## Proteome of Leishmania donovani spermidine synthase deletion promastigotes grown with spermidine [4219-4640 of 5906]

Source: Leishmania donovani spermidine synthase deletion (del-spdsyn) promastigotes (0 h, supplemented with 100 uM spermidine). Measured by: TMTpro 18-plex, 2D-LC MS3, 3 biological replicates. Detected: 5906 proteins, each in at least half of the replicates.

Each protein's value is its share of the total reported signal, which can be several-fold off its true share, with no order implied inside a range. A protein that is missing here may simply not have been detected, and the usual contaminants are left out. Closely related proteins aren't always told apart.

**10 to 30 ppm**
LDBPK_010030 (Kinesin-like protein) [E9B768]; LDBPK_010120 (Uncharacterized protein) [E9B776]; LDBPK_010200 (LMWPc domain-containing protein) [E9B784]; LDBPK_010280 (Pseudouridylate synthase-like protein) [E9B792]; LDBPK_010290 (COX assembly mitochondrial protein) [E9B793]; LDBPK_013370 (Uncharacterized protein) [E9B7V1]; LDBPK_020040 (Uncharacterized protein) [E9B7F1]; LDBPK_030330 (Protein kinase, putative) [E9B7Q1]; LDBPK_030430 (TLD domain protein, conserved) [E9B7R1]; LDBPK_030480 (Phosphate transporter) [E9B7R6]; LDBPK_030610 (Uncharacterized protein) [E9B7S9]; LDBPK_030700 (Uncharacterized protein) [E9B7T8]; LDBPK_030780 (Uncharacterized protein) [E9B7U6]; LDBPK_030790 (6-phosphofructo-2-kinase/fructose-2,6-biphospha ta se,putative) [E9B7U7]; LDBPK_030830 (Uncharacterized protein) [E9B7V3]; LDBPK_040050 (Uncharacterized protein) [E9B7X1].
LDBPK_040160 (Surface antigen-like protein) [E9B7Y2]; LDBPK_040330 (ADP-ribosylation factor, putative) [E9B7Z9]; LDBPK_041160 (Uncharacterized protein) [E9B881]; LDBPK_041200 (Uncharacterized protein) [E9B885]; LDBPK_050370 (Uncharacterized protein) [E9B8C7]; LDBPK_050480 (Monocarboxylate transporter-like protein) [E9B8D8]; LDBPK_050530 (Kinetoplast-associated protein-like protein) [E9B8E3]; LDBPK_050610 (SURP motif domain-containing protein) [E9B8F1]; LDBPK_051110 (RRM domain-containing protein) [E9B8K1]; LDBPK_060920 (Uncharacterized protein) [E9B8V2]; LDBPK_061030 (Uncharacterized protein) [E9B8W3]; LDBPK_061360 (CLN3 family protein) [E9B8Z6]; LDBPK_070095 (Thymidylate_kin domain-containing protein) [E9BSJ6]; LDBPK_070320 (Protein kinase, putative) [E9B927]; LDBPK_070640 (Sel1 repeat family protein) [E9B957]; LDBPK_071070 (Vacuolar membrane-associated protein Iml1 N-terminal domain-containing protein) [E9B998].
LDBPK_071160 (FeS_assembly_P domain-containing protein) [E9B9B0]; LDBPK_080400 (Uncharacterized protein) [E9B9E5]; LDBPK_080470 (Uncharacterized protein) [E9B9F2]; LDBPK_080530 (non-specific serine/threonine protein kinase) [E9B9F8]; LDBPK_080800 (Uncharacterized protein) [E9B9I2]; LDBPK_080910 (EF-hand domain-containing protein) [E9B9J3]; LDBPK_090060 (N-acetylglucosaminylphosphatidylinositol deacetylase) [E9B9P2]; LDBPK_090160 (Checkpoint with forkhead and RING finger domains protein) [E9B9Q2]; LDBPK_090330 (DNA photolyase, putative) [E9B9R9]; LDBPK_090400 (DNA replication licensing factor MCM4) [E9B9S9]; LDBPK_090501 (Mon2_C domain-containing protein) [E9B9T8]; LDBPK_091470 (Glycosyl hydrolase 47 family protein) [E9BA32]; LDBPK_091520 (J domain-containing protein) [E9BA37]; LDBPK_100220 (Uncharacterized protein) [E9BA70]; LDBPK_100320 (Uncharacterized protein) [E9BA80]; LDBPK_101260 (Small GTP-binding protein Rab7, putative) [E9BAH0].
LDBPK_101430 (Uncharacterized protein) [E9BAI5]; LDBPK_110030 (Uncharacterized protein) [E9BAJ1]; LDBPK_110190 (DEAD-boc ATP-dependent (RNA) helicase, putative) [E9BAK7]; LDBPK_110510 (Transcription modulator/accessory protein, putative) [E9BAN9]; LDBPK_111210 (ATP-binding cassette protein subfamily A, member 2, putative) [E9BAV9]; LDBPK_120150 (Leucine rich repeat family protein) [E9BAZ0]; LDBPK_120240 (Uncharacterized protein) [E9BB04]; LDBPK_120570 (Uncharacterized protein) [E9BB37]; LDBPK_120630 (Uncharacterized protein) [E9BB43]; LDBPK_120900 (FAM91 C-terminus family protein) [E9BB72]; LDBPK_120920 (Serine peptidase, putative) [E9BB74]; LDBPK_130310 (Uncharacterized protein) [E9BBA6]; LDBPK_130710 (Succinate dehydrogenase assembly factor 3) [E9BBE5]; LDBPK_130750 (Uncharacterized protein) [E9BBE9]; LDBPK_130800 (Leucine Rich repeat, putative) [E9BBF4]; LDBPK_140550 (Ion transport protein-like protein) [E9BBU0].
LDBPK_140630 (Uncharacterized protein) [E9BBU8]; LDBPK_140800 (Elongation of fatty acids protein) [E9BBW3]; LDBPK_140810 (Uncharacterized protein) [E9BBW4]; LDBPK_140890 (Protein kinase, putative) [E9BBX2]; LDBPK_141020 (RNA editing 3' terminal uridylyl transferase 1) [E9BBY4]; LDBPK_141080 (Uncharacterized protein) [E9BBZ0]; LDBPK_150210 (Uncharacterized protein) [E9BC62]; LDBPK_150350 (Ecotin, putative) [E9BC76]; LDBPK_150410 (Pseudouridine synthase RsuA/RluA-like domain-containing protein) [E9BC82]; LDBPK_150480 (Hypothetical_protein_conserved) [E9BC89]; LDBPK_150680 (Uncharacterized protein) [E9BCA9]; LDBPK_150770 (protein-histidine N-methyltransferase) [E9BCB7]; LDBPK_150830 (Uncharacterized protein) [E9BCC3]; LDBPK_151000 (Uncharacterized protein) [E9BCE0]; LDBPK_151270 (Ubiquitin-fold modifier-conjugating enzyme 1) [E9BCG5]; LDBPK_160370 (Uncharacterized protein) [E9BCP1].
LDBPK_160440 (Uncharacterized protein) [E9BCP8]; LDBPK_161000 (Protein kinase, putative) [E9BCV3]; LDBPK_161140 (Uncharacterized protein) [E9BCW8]; LDBPK_161480 (Trafficking protein particle complex subunit) [E9BD00]; LDBPK_161620 (Timeless N-terminal domain-containing protein) [E9BD13]; LDBPK_161720 (Uncharacterized protein) [E9BD23]; LDBPK_170280 (Guanine nucleotide-binding protein subunit beta-like protein) [E9BD49]; LDBPK_170730 (EF-hand domain-containing protein) [E9BD94]; LDBPK_170770 (Protein kinase, putative) [E9BD98]; LDBPK_170820 (Uncharacterized protein) [E9BDA3]; LDBPK_171050 (PCIF1_WW domain-containing protein) [E9BDC6]; LDBPK_171230 (SAM_MT_RSMB_NOP domain-containing protein) [E9BDE5]; LDBPK_171570 (Rab-GAP TBC domain-containing protein) [E9BDH9]; LDBPK_180030 (RRM domain-containing protein) [E9BDI4]; LDBPK_180110 (Uncharacterized protein) [E9BDJ2]; LDBPK_180250 (Uncharacterized protein) [E9BDK6].
LDBPK_180480 (Uracil-DNA glycosylase) [E9BDM9]; LDBPK_180810 (Ethanolamine phosphotransferase, putative) [E9BDR1]; LDBPK_180840 (Uncharacterized protein) [E9BDR4]; LDBPK_180960 (GPI mannosyltransferase 2) [E9BDS6]; LDBPK_181040 (PhoD-like phosphatase metallophosphatase domain-containing protein) [E9BDT4]; LDBPK_181060 (DnaJ domain family protein) [E9BDT6]; LDBPK_181320 (C3H1-type domain-containing protein) [E9BDW3]; LDBPK_190270 (Sarcoplasmic reticulum glycoprotein, putative) [E9BE23]; LDBPK_190380 (PDZ domain-containing protein) [E9BE34]; LDBPK_190480 (Uncharacterized protein) [E9BE43]; LDBPK_190640 (Extracellular receptor, putative) [E9BE59]; LDBPK_190690 (Kinesin, putative) [E9BE64]; LDBPK_190910 (Dynein light chain) [E9BE84]; LDBPK_190990 (tRNA pseudouridine synthase A-like protein) [E9BE92]; LDBPK_191000 (Cir_N domain-containing protein) [E9BE93]; LDBPK_200100 (Uncharacterized protein) [E9BEY6].
LDBPK_200270 (Deoxyhypusine synthase-like) [E9BEH4]; LDBPK_200320 (ZZ-type domain-containing protein) [E9BEH9]; LDBPK_200350 (Uncharacterized protein) [E9BEI2]; LDBPK_200530 (Transmembrane protein 231) [E9BEK0]; LDBPK_200660 (Uncharacterized protein) [E9BEL3]; LDBPK_200800 (Tubulin-tyrosine ligase, putative) [E9BEM7]; LDBPK_201400 (RNasePH-like protein) [E9BET9]; LDBPK_201530 (Zinc-binding phosphatase, putative) [E9BEV2]; LDBPK_201630 (Uncharacterized protein) [E9BEW1]; LDBPK_210110 (Uncharacterized protein) [E9BEZ6]; LDBPK_210270 (Uncharacterized protein) [E9BF12]; LDBPK_210320 (Pentatricopeptide repeat domain family protein) [E9BF17]; LDBPK_210460 (Ubiquitin carboxyl-terminal hydrolase) [E9BF31]; LDBPK_210520 (Uncharacterized protein) [E9BF37]; LDBPK_210860 (Uncharacterized protein) [E9BF71]; LDBPK_211600 (PB1 domain-containing protein) [E9BFE6].
LDBPK_211630 (Uncharacterized protein) [E9BFE9]; LDBPK_212000 (EF-hand domain-containing protein) [E9BFI6]; LDBPK_212050 (RNA-binding regulatory protein (Pumilio family), putative) [E9BFJ1]; LDBPK_212060 (Calcium uniporter protein) [E9BFJ2]; LDBPK_212220 (Uncharacterized protein) [E9BFK7]; LDBPK_220830 (Uncharacterized protein) [E9BFV0]; LDBPK_220860 (Trichohyalin) [E9BFV3]; LDBPK_220940 (Lactamase_B domain-containing protein) [E9BFW1]; LDBPK_221400 (Uncharacterized protein) [E9BG05]; LDBPK_230150 (V-type proton ATPase proteolipid subunit) [E9BG35]; LDBPK_230300 (Citrulline--aspartate ligase) [E9BG50]; LDBPK_230390 (Uncharacterized protein) [E9BG59]; LDBPK_230970 (Transmembrane protein) [E9BGB6]; LDBPK_231040 (Uncharacterized protein) [E9BGC3]; LDBPK_231370 (Centrosomal protein of 162 kDa) [E9BGF1]; LDBPK_231440 (S-adenosyl-methyltransferase mraW-like protein) [E9BGF8].
LDBPK_231660 (Ran-binding protein, putative) [E9BGI0]; LDBPK_231690 (Palmitoyltransferase) [E9BGI3]; LDBPK_231700 (Palmitoyltransferase) [E9BGI4]; LDBPK_240190 (Transcription elongation factor-like protein) [E9BGN1]; LDBPK_240690 (Myo-inositol/proton symporter (MIT)) [E9BGT1]; LDBPK_240990 (Uncharacterized protein) [E9BGW2]; LDBPK_241130 (Formin, putative) [E9BGX6]; LDBPK_241150 (PLAC8 family protein) [E9BGX8]; LDBPK_241180 (DNA-directed RNA polymerase) [E9BGY1]; LDBPK_241200 (Uncharacterized protein) [E9BGY3]; LDBPK_241210 (SURF6 domain-containing protein) [E9BGY4]; LDBPK_241220 (Uncharacterized protein) [E9BGY5]; LDBPK_241260 (PHD domain-containing protein) [E9BGY9]; LDBPK_241310 (Amastin-like surface protein-like protein) [E9BGZ4]; LDBPK_241330 (DNAJ-domain protein, putative) [E9BGZ6]; LDBPK_241390 (Uncharacterized protein) [E9BH02].
LDBPK_241420 (Uncharacterized protein) [E9BH05]; LDBPK_241610 (AP complex subunit sigma) [E9BH23]; LDBPK_241770 (Uncharacterized protein) [E9BH39]; LDBPK_241980 (Uncharacterized protein) [E9BH60]; LDBPK_242040 (Uncharacterized protein) [E9BH66]; LDBPK_242090 (Phosphatidylinositol 3-kinase) [E9BH71]; LDBPK_242210 (Uncharacterized protein) [E9BH83]; LDBPK_242420 (Uncharacterized protein) [E9BHA3]; LDBPK_250020 (N-terminal acetyltransferase complex ard1 subunit homolog, putative) [E9BHA6]; LDBPK_250090 (t-SNARE coiled-coil homology domain-containing protein) [E9BHB3]; LDBPK_250460 (G domain-containing protein) [E9BHF0]; LDBPK_250620 (Raptor_N domain-containing protein) [E9BHG6]; LDBPK_250860 (Uncharacterized protein) [E9BHJ0]; LDBPK_250890 (Uncharacterized protein) [E9BHJ3]; LDBPK_250950 (SLBP_RNA_bind domain-containing protein) [E9BHJ9]; LDBPK_250960 (Uncharacterized protein) [E9BHK0].
LDBPK_251270 (zinc_ribbon_16 domain-containing protein) [E9BHN1]; LDBPK_251400 (Uncharacterized protein) [E9BHP4]; LDBPK_251410 (TAP42-like family protein) [E9BHP5]; LDBPK_251570 (Uncharacterized protein) [E9BHR1]; LDBPK_251910 (SLBP_RNA_bind domain-containing protein) [E9BHU5]; LDBPK_251970 (Proteasome assembly chaperone 3) [E9BHV1]; LDBPK_252010 (Uncharacterized protein) [E9BHV5]; LDBPK_252130 (Helicase-like protein, putative) [E9BHW7]; LDBPK_252150 (Rieske domain-containing protein) [E9BHW9]; LDBPK_252280 (Vacuolar protein sorting-like protein) [E9BHY2]; LDBPK_252360 (Transmembrane protein) [E9BHZ0]; LDBPK_252420 (Uncharacterized protein) [E9BHZ6]; LDBPK_252490 (Integral membrane protein) [E9BI03]; LDBPK_260050 ([RNA-polymerase]-subunit kinase) [E9BI17]; LDBPK_260280 (Cleavage and polyadenylation specificity factor subunit 5) [E9BI41]; LDBPK_260350 (Uncharacterized protein) [E9BI48].
LDBPK_260740 (Uncharacterized protein) [E9BI87]; LDBPK_261580 (U-box domain-containing protein) [E9BIH0]; LDBPK_262480 (Uncharacterized protein) [E9BIQ9]; LDBPK_270350 (MP44, putative) [E9BIW9]; LDBPK_270380 (Uncharacterized protein) [E9BIX2]; LDBPK_270400 (Autophagy-related protein 9) [E9BIX4]; LDBPK_271490 (Uncharacterized protein) [E9BJ80]; LDBPK_271570 (Adenylyltransferase and sulfurtransferase MOCS3 homolog) [E9BJ89]; LDBPK_271820 (Uncharacterized protein) [E9BJB2]; LDBPK_271850 (Uncharacterized protein) [E9BJB5]; LDBPK_271980 (Uncharacterized protein) [E9BJC8]; LDBPK_272230 (Uncharacterized protein) [E9BJF3]; LDBPK_280330 (Uncharacterized protein) [E9BK73]; LDBPK_280420 (Uncharacterized protein) [E9BK80]; LDBPK_280800 (Uncharacterized protein) [E9BKB8]; LDBPK_281060 (Uncharacterized protein) [E9BKE4].
LDBPK_281290 (Uncharacterized protein) [E9BJK0]; LDBPK_281400 (Uncharacterized protein) [E9BJL1]; LDBPK_281880 (Guanine nucleotide-binding protein subunit beta-like protein) [E9BJQ9]; LDBPK_290110 (Uncharacterized protein) [E9BKF8]; LDBPK_290420 (Uncharacterized protein) [E9BKI8]; LDBPK_290980 (Uncharacterized protein) [E9BKP4]; LDBPK_291670 (GTPase activator protein, putative) [E9BKW5]; LDBPK_291770 (Zn-finger domain protein, putative) [E9BKX5]; LDBPK_292280 (tRNA-uridine aminocarboxypropyltransferase) [E9BL25]; LDBPK_292290 (Treble clef zinc finger domain-containing protein) [E9BL26]; LDBPK_292890 (Mitochondrial carrier protein-like protein) [E9BL86]; LDBPK_300260 (Zn finger protein, putative) [E9BLC1]; LDBPK_300570 (LMBR1-like membrane family protein) [E9BLF1]; LDBPK_300690 (40S ribosomal protein S30) [E9BLG3]; LDBPK_300790 (Uncharacterized protein) [E9BLH2]; LDBPK_300960 (Uncharacterized protein) [E9BLI9].
LDBPK_301690 (Uncharacterized protein) [E9BLR2]; LDBPK_301990 (Anaphase-promoting complex subunit 1) [E9BLU2]; LDBPK_302100 (Alcohol dehydrogenase, putative) [E9BLV3]; LDBPK_302270 (Phospholipid-transporting ATPase) [E9BLX0]; LDBPK_302450 (TPR repeat family protein) [E9BLY8]; LDBPK_302840 (Fas-binding factor 1 C-terminal domain-containing protein) [E9BM27]; LDBPK_302850 (GTPase activator-like protein) [E9BM28]; LDBPK_303040 (Lsm5p, putative) [E9BM47]; LDBPK_303110 (SAM-dependent MTase TRM10-type domain-containing protein) [E9BM54]; LDBPK_303320 (Uncharacterized protein) [E9BM75]; LDBPK_303340 (Uncharacterized protein) [E9BM77]; LDBPK_310040 (RING-CH-type domain-containing protein) [E9BMC6]; LDBPK_310500 (Uncharacterized protein) [E9BMH3]; LDBPK_310510 (Cyclic nucleotide-binding domain containing protein, putative) [E9BMH4]; LDBPK_310540 (tRNA:m(4)X modification enzyme TRM13) [E9BMH7]; LDBPK_311080 (Uncharacterized protein) [E9BMN3].
LDBPK_311550 (Uncharacterized protein) [E9BMS9]; LDBPK_311800 (TLC domain-containing protein) [E9BMV4]; LDBPK_312100 (Uncharacterized protein) [E9BMY1]; LDBPK_320880 (Uncharacterized protein) [E9BNJ2]; LDBPK_321170 (Mitochondrial carrier protein, putative) [E9BNM0]; LDBPK_321200 (Kinetoplast polyadenylation/uridylation factor 2) [E9BNM3]; LDBPK_321360 (Peptide deformylase) [E9BNN9]; LDBPK_321410 (Uncharacterized protein) [E9BNP4]; LDBPK_321450 (Uncharacterized protein) [E9BNP8]; LDBPK_321530 (MIP-T3 domain-containing protein) [E9BNQ6]; LDBPK_321550 (rRNA processing family protein) [E9BNQ8]; LDBPK_321700 (Uncharacterized protein) [E9BNS3]; LDBPK_321710 (Uncharacterized protein) [E9BNS4]; LDBPK_322360 (Complex1_LYR_dom domain-containing protein) [E9BNY7]; LDBPK_322720 (WD domain, G-beta repeat family protein) [E9BP23]; LDBPK_322910 (Uncharacterized protein) [E9BP42].
LDBPK_323090 (Uncharacterized protein) [E9BP60]; LDBPK_323550 (B box-type domain-containing protein) [E9BPA5]; LDBPK_323580 (tRNA pseudouridine synthase D (TruD) family protein) [E9BPA8]; LDBPK_323700 (Uncharacterized protein) [E9BPC0]; LDBPK_330240 (Palmitoyltransferase) [E9BPV3]; LDBPK_330450 (Uncharacterized protein) [E9BPX4]; LDBPK_330810 (Uncharacterized protein) [E9BQ10]; LDBPK_330900 (Uncharacterized protein) [E9BQ19]; LDBPK_331000 (Guanine nucleotide-binding protein subunit beta-like protein) [E9BQ29]; LDBPK_331100 (Uncharacterized protein) [E9BQ39]; LDBPK_331140 (YEATS family, putative) [E9BQ43]; LDBPK_331180 (Uncharacterized protein) [E9BQ47]; LDBPK_331190 (Integral membrane protein) [E9BQ48]; LDBPK_331270 (Uncharacterized protein) [E9BQ58]; LDBPK_331420 (QA-SNARE protein putative) [E9BQ73]; LDBPK_331920 (Uncharacterized protein) [E9BQC2].
LDBPK_332130 (Calpain protease-like protein) [E9BQE3]; LDBPK_332290 (Uncharacterized protein) [E9BPG8]; LDBPK_332920 (BEACH domain-containing protein) [E9BPN0]; LDBPK_340040 (J domain-containing protein) [E9BQF8]; LDBPK_340110 (Uncharacterized protein) [E9BQG5]; LDBPK_340200 (Methyltransferase domain family protein) [E9BQH4]; LDBPK_340260 (Uncharacterized protein) [E9BQI0]; LDBPK_340390 (Conserved oligomeric Golgi complex subunit 6) [E9BQJ3]; LDBPK_340620 (LisH domain-containing protein) [E9BQL6]; LDBPK_340650 (Uncharacterized protein) [E9BQL9]; LDBPK_340930 (Uncharacterized protein) [E9BQP5]; LDBPK_341230 (Uncharacterized protein) [E9BQS4]; LDBPK_341390 (Uncharacterized protein) [E9BQU0]; LDBPK_341540 (C2CD3 N-terminal C2 domain-containing protein) [E9BQV5]; LDBPK_341780 (IQ calmodulin-binding motif family protein) [E9BQX7]; LDBPK_342210 (Uncharacterized protein) [E9BR19].
LDBPK_342290 (Uncharacterized protein) [E9BR27]; LDBPK_342300 (WD domain, G-beta repeat family protein) [E9BR28]; LDBPK_342640 (Tuzin, putative) [E9BR62]; LDBPK_342770 (Uncharacterized protein) [E9BR75]; LDBPK_342830 (Uncharacterized protein) [E9BR81]; LDBPK_342920 (CCHC-type domain-containing protein) [E9BR90]; LDBPK_343270 (Uncharacterized protein) [E9BRC5]; LDBPK_343360 (Uncharacterized protein) [E9BRD4]; LDBPK_344050 (Uncharacterized protein) [E9BRK3]; LDBPK_350060 (Uncharacterized protein) [E9BRN8]; LDBPK_350260 (GTP-ase activating protein, putative) [E9BRQ8]; LDBPK_350340 (Uncharacterized protein) [E9BRR6]; LDBPK_350900 (Hypothetical_protein_conserved) [E9BRW6]; LDBPK_351020 (Non-specific serine/threonine protein kinase) [E9BRX8]; LDBPK_351180 (Rhodanese domain-containing protein) [E9BRZ4]; LDBPK_351640 (Uncharacterized protein) [E9BS40].
LDBPK_351690 (Uncharacterized protein) [E9BS44]; LDBPK_351790 (tRNA-uridine aminocarboxypropyltransferase) [E9BS54]; LDBPK_352210 (Uncharacterized protein) [E9BS91]; LDBPK_352660 (FCP1 homology domain-containing protein) [E9BSD6]; LDBPK_352770 (Uncharacterized protein) [E9BSE7]; LDBPK_353450 (Uncharacterized protein) [E9BSL6]; LDBPK_353460 (Uncharacterized protein) [E9BSL7]; LDBPK_353660 (Peptidyl-prolyl cis-trans isomerase (Cyclophilin), putative) [E9BSN7]; LDBPK_353680 (Membrane transporter protein, putative) [E9BSN9]; LDBPK_353690 (Uncharacterized protein) [E9BSP0]; LDBPK_353920 (DDB1- and CUL4-associated factor 13) [E9BSR2]; LDBPK_354110 (Protein kinase, putative) [E9BST1]; LDBPK_354160 (Uncharacterized protein) [E9BST6]; LDBPK_355060 (Diacylglycerol kinase) [E9BT25]; LDBPK_355150 (Hypothetical_protein_conserved) [E9BT34]; LDBPK_355220 (GDP-Man:Man(3)GlcNAc(2)-PP-Dol alpha-1,2-mannosyltransferase) [E9BT41].
LDBPK_360160 (Fructose-6-phosphate2-kinase/fructose-2,6-bisph os phatase-likeprotein) [E9BT76]; LDBPK_360250 (Peptidylprolyl isomerase) [E9BT84]; LDBPK_360300 (TFIIS central domain-containing protein) [E9BT89]; LDBPK_360430 (PDZ domain-containing protein) [E9BTA2]; LDBPK_360770 (Uncharacterized protein) [E9BTD6]; LDBPK_360860 (General transcription factor IIH subunit 4) [E9BTE5]; LDBPK_360980 (RNA editing complex protein MP67) [E9BTF8]; LDBPK_361500 (N-terminal region of Chorein, a TM vesicle-mediated sorter family protein) [E9BTK9]; LDBPK_361510 (Uncharacterized protein) [E9BTL0]; LDBPK_361750 (Queuosine salvage protein) [E9BTN4]; LDBPK_361980 (G protein gamma domain-containing protein) [E9BTQ7]; LDBPK_362760 (Protein kinase, putative) [E9BTY5]; LDBPK_362830 (Centrosomal protein POC5) [E9BTZ2]; LDBPK_362870 (D-aminoacyl-tRNA deacylase) [E9BTZ6]; LDBPK_362940 (Uncharacterized protein) [E9BU03]; LDBPK_363190 (Pre-mRNA branch site protein p14, putative) [E9BU28].
LDBPK_363210 (Cullin-like protein) [E9BU30]; LDBPK_363230 (Lipoyl(octanoyl) transferase) [E9BU32]; LDBPK_363460 (Uncharacterized protein) [E9BU55]; LDBPK_363800 (Uncharacterized protein) [E9BU88]; LDBPK_363860 (Calmodulin, putative) [E9BU94]; LDBPK_364010 (Uncharacterized protein) [E9BUA9]; LDBPK_364690 (Chaperone protein DNAj, putative) [E9BUH7]; LDBPK_364960 (Rab-GAP TBC domain-containing protein) [E9BUK4]; LDBPK_365480 (Uncharacterized protein) [E9BUQ5]; LDBPK_365530 (Protein kinase domain family protein) [E9BUR0]; LDBPK_365890 (Cyclin, N-terminal domain family protein) [E9BUU6]; LDBPK_366670 (Methylenetetrahydrofolate reductase (NAD(P)H)) [E9BV23]; LDBPK_366770 (Histidine secretory acid phosphatase, putative) [E9BV33].

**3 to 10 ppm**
LDBPK_010250 (Beta_helix domain-containing protein) [E9B789]; LDBPK_020580 (Uncharacterized protein) [E9B7K5]; LDBPK_030630 (Uncharacterized protein) [E9B7T1]; LDBPK_040910 (Uncharacterized protein) [E9B856]; LDBPK_050590 (ATP-dependent RNA helicase, putative) [E9B8E9]; LDBPK_061040 (Uncharacterized protein) [E9B8W4]; LDBPK_061120 (TNase-like domain-containing protein) [E9B8X2]; LDBPK_061200 (Uncharacterized protein) [E9B8Y0]; LDBPK_081160 (Hypothetical_protein_conserved) [E9B9L4].
LDBPK_090840 (Uncharacterized protein) [E9B9X1]; LDBPK_140230 (Sec5 domain-containing protein) [E9BBQ8]; LDBPK_150030 (ATP diphosphohydrolase) [E9BC44]; LDBPK_151410 (Actin-related protein 3, putative arp3) [E9BCI0]; LDBPK_151580 (Uncharacterized protein) [E9BCJ7]; LDBPK_160860 (Uncharacterized protein) [E9BCT9]; LDBPK_170670 (Acyl CoA binding protein, putative) [E9BD88]; LDBPK_171100 (Amidase family protein) [E9BDD1]; LDBPK_180260 (Uncharacterized protein) [E9BDK7].
LDBPK_181390 (Uncharacterized protein) [E9BDX0]; LDBPK_190670 (U3 snoRNA-associated protein UTP11, putative) [E9BE62]; LDBPK_191490 (Oxidoreductase-like protein) [E9BED8]; LDBPK_200330 (Uncharacterized protein) [E9BEI0]; LDBPK_201190 (Endo-1,4-beta-xylanase z-like protein) [E9BER8]; LDBPK_201770 (Hypothetical_protein_conserved) [E9BEX5]; LDBPK_221500 (cobW domain-containing protein) [E9BG15]; LDBPK_240810 (Uncharacterized protein) [E9BGU3]; LDBPK_241110 (Hypothetical predicted multipass transmembrane protein) [E9BGX4].
LDBPK_241400 (High-temperature-induced dauer-formation family protein) [E9BH03]; LDBPK_241620 (Uncharacterized protein) [E9BH24]; LDBPK_241730 (SpoU_methylase domain-containing protein) [E9BH35]; LDBPK_250840 (Uncharacterized protein) [E9BHI8]; LDBPK_251560 (SAM_MT_RSMB_NOP domain-containing protein) [E9BHR0]; LDBPK_262120 (Uncharacterized protein) [E9BIM3]; LDBPK_270440 (Uncharacterized protein) [E9BIX8]; LDBPK_270750 (Phosphatidylinositol (3,5) kinase, putative) [E9BJ09]; LDBPK_271310 (Uncharacterized protein) [E9BJ63].
LDBPK_271320 (Uncharacterized protein) [E9BJ64]; LDBPK_272290 (Sucrose-6-phosphate hydrolase) [E9BJF9]; LDBPK_280010 (Uncharacterized protein) [E9BK41]; LDBPK_281090 (REH2 DRSM domain-containing protein) [E9BKE7]; LDBPK_281580 (ATPase, putative) [E9BJM9]; LDBPK_281910 (ATPase-like protein) [E9BJR2]; LDBPK_282920 (Uncharacterized protein) [E9BK12]; LDBPK_283190 (Uncharacterized protein) [E9BK35]; LDBPK_291830 (MORN repeat family protein) [E9BKY0].
LDBPK_291970 (PIH1_CS domain-containing protein) [E9BKZ4]; LDBPK_292850 (Actin-like protein, putative) [E9BL82]; LDBPK_300140 (Protein YIPF) [E9BLA9]; LDBPK_302960 (Uncharacterized protein) [E9BM39]; LDBPK_311850 (Amino acid permease) [E9BMV8]; LDBPK_312330 (Aminopeptidase, putative) [E9BN04]; LDBPK_312400 (3,2-trans-enoyl-CoA isomerase, mitochondrial, putative) [E9BN11]; LDBPK_312870 (Uncharacterized protein) [E9BN57]; LDBPK_320570 (Uncharacterized protein) [E9BNG1].
LDBPK_320910 (TFIIH basal transcription factor subunit) [E9BNJ5]; LDBPK_322170 (Uncharacterized protein) [E9BNW9]; LDBPK_332250 (Uncharacterized protein) [E9BPG4]; LDBPK_340490 (Guanine nucleotide-binding protein subunit beta-like protein) [E9BQK3]; LDBPK_341420 (Uncharacterized protein) [E9BQU3]; LDBPK_342100 (AP complex subunit sigma) [E9BR08]; LDBPK_342420 (Adaptor complex subunit medium chain 3, putative) [E9BR40]; LDBPK_342790 (Uncharacterized protein) [E9BR77]; LDBPK_353530 (Uncharacterized protein) [E9BSM4].
LDBPK_354670 (Uncharacterized protein) [E9BSY6]; LDBPK_354740 (Katanin, putative) [E9BSZ3]; LDBPK_355340 (Uncharacterized protein) [E9BT53]; LDBPK_360150 (Uncharacterized protein) [E9BT75]; LDBPK_360710 (Uncharacterized protein) [E9BTD0]; LDBPK_360830 (Uncharacterized protein) [E9BTE2]; LDBPK_361410 (Adenylate kinase, putative) [E9BTK0]; LDBPK_362410 (Uncharacterized protein) [E9BTV0]; LDBPK_364700 (Amino acid transporter, putative) [E9BUH8].
LDBPK_365510 (HEAT repeat family protein) [E9BUQ8].